## Msrb2 – Methionine-R-sulfoxide reductase B2, mitochondrial, Rattus norvegicus

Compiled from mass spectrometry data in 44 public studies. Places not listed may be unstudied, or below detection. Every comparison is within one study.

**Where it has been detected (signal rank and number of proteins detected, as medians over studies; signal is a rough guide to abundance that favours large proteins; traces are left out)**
- kidney tubules; no. 1100 of 5900 (1 study)
- glomerulus; no. 1300 of 6200 (1 study)
- kidney; no. 1300 of 5100 (5 studies, 1100 to 1700)
- NR8383 cells; no. 1500 of 6000 (1 study)
- lateral septum; no. 1400 of 3800 (1 study)
- cerebellar white matter; no. 1700 of 4900 (1 study)
- spermatids; no. 1500 of 4200 (1 study)
- testis; no. 1400 of 3000 (4 studies, 1300 to 2200)
- liver; no. 1600 of 3500 (9 studies, middle half 1500 to 1800)
- spermatocytes; no. 1800 of 4300 (1 study)
- spinal cord; no. 2300 of 6200 (3 studies, 61 to 3800)
- heart; no. 2000 of 4100 (8 studies, middle half 1200 to 2400)
- left ventricle; no. 2400 of 5400 (1 study)
- right ventricle; no. 2400 of 5300 (1 study)
- right atrium; no. 2500 of 5700 (1 study)
- left atrium; no. 2600 of 5600 (1 study)
- brain; no. 2100 of 3500 (5 studies, 1700 to 2500)
- heart left ventricle; no. 2300 of 3900 (1 study)
- nucleus accumbens; no. 2800 of 5900 (2 studies, 2700 to 3000)
- atrial cardiomyocytes; no. 2500 of 4400 (1 study)
- cerebellum molecular layer; no. 2700 of 5100 (1 study)
- cardiomyocytes; no. 2800 of 5500 (1 study)
- Sertoli cells; no. 2700 of 4400 (1 study)
- frontal cortex; no. 3100 of 5800 (2 studies, 2800 to 3400)
- INS-1E cells; no. 4200 of 10000 (1 study)
- trigeminal ganglion; no. 2900 of 4800 (1 study)
- bone marrow mesenchymal stromal cells; no. 3700 of 7300 (1 study)
- hippocampus; no. 4600 of 8500 (2 studies, 3500 to 5700)
- neurointermediate lobe of pituitary; no. 4900 of 7400 (2 studies, 4900 to 5000)

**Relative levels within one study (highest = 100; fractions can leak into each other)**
- liver 100, kidney 84, heart 77, testis 57, down to spleen 10
- kidney 100, testis 75, lung 11

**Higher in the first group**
- ventricular heart tissue of 3-week-old rats | Rbm20 knockout vs wild type | 6.9× (n=8)
- liver of rats | ZSF1 obese HFpEF vs WKY control | 1.7× (n=5)

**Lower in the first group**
- colonic epithelial cells isolated from male Wistar Munich rats | bile acid diet (1% w/w, 10 days) vs control diet | 1.5× (n=5)

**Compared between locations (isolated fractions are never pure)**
- Rattus norvegicus INS-1E cells | nucleus vs total lysate | 2.9× lower (n=3)
- Rattus norvegicus | kidney vs lung | 11× higher (n=8, technical repeats)
- Rattus norvegicus | liver vs brain | 2.5× higher (n=8, technical repeats)
- Rattus norvegicus | lung vs kidney | 8.8× lower (n=4)
- Rattus norvegicus | skeletal muscle vs heart | 3× lower (n=8, technical repeats)